## HSP90-1 – Heat shock protein 90-1 in Arabidopsis thaliana

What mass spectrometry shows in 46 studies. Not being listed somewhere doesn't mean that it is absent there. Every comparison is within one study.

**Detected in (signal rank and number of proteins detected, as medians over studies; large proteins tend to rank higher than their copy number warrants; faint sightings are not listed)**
• cell suspension culture	no. 280 of 4800 (1 study)
• dry seed	no. 210 of 2800 (1 study)
• cultured cells	no. 300 of 3500 (3 studies, 140 to 1800)
• seed	no. 220 of 1400 (3 studies, 120 to 320)
• mature pollen	no. 390 of 3700 (1 study)
• seedling	no. 700 of 4200 (14 studies, middle half 370 to 1500)
• root	no. 1500 of 5700 (6 studies, 840 to 3500)
• leaf	no. 1200 of 1700 (3 studies, 180 to 1400)
• leaf epidermis (Arabidopsis thaliana with Fusarium graminearum)	no. 1800 of 3600 (1 study)
• shoot	no. 2100 of 4400 (5 studies, 1300 to 2700)
• leaf epidermis	no. 2100 of 3700 (1 study)
• whole plant	no. 2500 of 4800 (4 studies, 1700 to 7200)

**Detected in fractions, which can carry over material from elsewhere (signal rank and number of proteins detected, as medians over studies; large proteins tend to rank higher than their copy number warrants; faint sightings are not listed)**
• leaf, membranes	no. 89 of 1500 (1 study)
• seed, polysomes	no. 260 of 5300 (1 study)
• seed, monosomes	no. 280 of 6300 (1 study)
• leaf, soluble fraction	no. 110 of 790 (1 study)
• cell suspension culture, soluble fraction	no. 720 of 6000 (1 study)

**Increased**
• leaves of mature rosette of Arabidopsis thaliana | ciaf1-1 mutant vs wild type Col-0 | 1.6× (n=2)
• leaves of 28-day-old Arabidopsis thaliana plants | pNHP1 line vs wild type | 2× (n=3)
• leaves of 28-day-old Arabidopsis thaliana plants | pNHP2 line vs wild type | 1.9× (n=3)
• leaves of 4-week-old Arabidopsis thaliana atg8a mutant plants complemented with pATG8:ATG8a(S) | heat stress (42 °C, 2 h) vs untreated | 3.3× (n=2)
• rosette leaves of 7-week-old Arabidopsis thaliana Col-0 plants grown in short days | gnat7 knockout vs wild type | 1.6× (n=4)
• seeds of Arabidopsis thaliana accession Cvi-0 vs seeds of Arabidopsis thaliana accession Col-0 | Cvi-0 vs Col-0, imbibed seeds, monosomal fraction | 3.9× (n=3)
• seeds of Arabidopsis thaliana accession Cvi-0 vs seeds of Arabidopsis thaliana accession Col-0 | Cvi-0 vs Col-0, imbibed seeds, polysomal fraction | 5.2× (n=3)
• seedlings of Arabidopsis thaliana Col-0 | clpc1 mutant vs wild type | 3.6× (n=3)
• seedlings of Arabidopsis thaliana Col-0 | gun1-101 clpc1 double mutant (20 days) vs wild type (11 days) | 49× (n=3)
• wild-type Arabidopsis thaliana seedlings | heat acclimation (37 °C, 4.5 h) vs control 22 °C, wild type | 5.2× (n=3)
• rof1 rof2 double mutant Arabidopsis thaliana seedlings | heat acclimation (37 °C, 4.5 h) vs control 22 °C, rof1 rof2 double mutant | 10× (n=3)
• Arabidopsis thaliana plants | nitrogen starvation vs control with nitrogen, in atg5 knockout | 1.9× (n=4)
• Arabidopsis thaliana plants | carbon starvation vs control with carbon, in atg7 knockout | 1.8× (n=4)
• Arabidopsis thaliana plants | nitrogen starvation vs control with nitrogen, in atg7 knockout | 2× (n=4)
• Arabidopsis thaliana plants | carbon starvation vs control with carbon, in atg8 nine-gene mutant | 2.7× (n=4)
• Arabidopsis thaliana plants | nitrogen starvation vs control with nitrogen, in atg8 nine-gene mutant | 1.7× (n=4)

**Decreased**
• dry seeds of Arabidopsis thaliana | YFP-AFP2 overexpression vs Col-0 wild type | 1.9× (n=3)
• dry seeds of Arabidopsis thaliana | YFP-AFP2 overexpression vs dwa1 dwa2 double mutant, both in dwa1 dwa2 background | 1.9× (n=3)
• seeds of Arabidopsis thaliana Col-0 | 48 h vs 26 h after imbibition | 2.4× (n=3)
• seeds of Arabidopsis thaliana Col-0 | 72 h vs 48 h after imbibition | 1.9× (n=3)
• seeds of Arabidopsis thaliana accession Col-0 | imbibed (48 h) vs freshly harvested seeds, polysomal fraction | 3.8× (n=3)

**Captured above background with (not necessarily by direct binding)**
• GFP-trap pull-downs from rosette leaves of Arabidopsis thaliana 6 h after Pf0-1 avrRps4 infiltration | YFP-PAD4 pull-down vs YFP alone | 30× (n=4)
• GFP-trap pull-downs from rosette leaves of Arabidopsis thaliana 6 h after Pf0-1 avrRps4 infiltration | SAG101-YFP pull-down vs YFP alone | 6.1× (n=4)
• anti-HA immunoprecipitates from Arabidopsis thaliana seedlings | 3HA-FBW2 pull-down vs Col-0 control | 11× (n=4)
• anti-HA immunoprecipitates from Arabidopsis thaliana seedlings | 3HA-FBW2 pull-down in ago1-27 mutant vs Col-0 control | 18× (n=4)
• click-enriched newly synthesized proteins from Arabidopsis thaliana seedlings | AHA-labelled click enrichment vs no-AHA control | 3.6× (n=4)